Title: Ldb3 (LIM domain-binding protein 3 isoform X1), Cavia porcellus [XP_003466130.1]

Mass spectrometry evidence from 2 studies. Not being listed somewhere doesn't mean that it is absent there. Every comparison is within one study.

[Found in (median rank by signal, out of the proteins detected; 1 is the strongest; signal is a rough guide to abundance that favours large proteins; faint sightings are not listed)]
• sclera [#610 of 6100 (1 study)]
• choroid [#2500 of 6700 (1 study)]

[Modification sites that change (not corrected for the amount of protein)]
• S261 phosphorylation (XP_005002114.1): aortic constriction plus isoproterenol heart failure vs sham control [left ventricle free wall of guinea pig hearts]: 1.8-fold lower (n=4)
• S300 phosphorylation (XP_003466130.1): aortic constriction plus isoproterenol heart failure vs sham control [left ventricle free wall of guinea pig hearts]: 1.7-fold higher (n=4)
• S307 phosphorylation (XP_003466130.1): aortic constriction plus isoproterenol heart failure vs sham control [left ventricle free wall of guinea pig hearts]: 2.2-fold higher (n=4)
• S321 phosphorylation (XP_003466130.1): aortic constriction plus isoproterenol heart failure vs sham control [left ventricle free wall of guinea pig hearts]: 2.2-fold higher (n=4)
• T302 phosphorylation (XP_003466130.1): aortic constriction plus isoproterenol heart failure vs sham control [left ventricle free wall of guinea pig hearts]: 2.3-fold higher (n=4)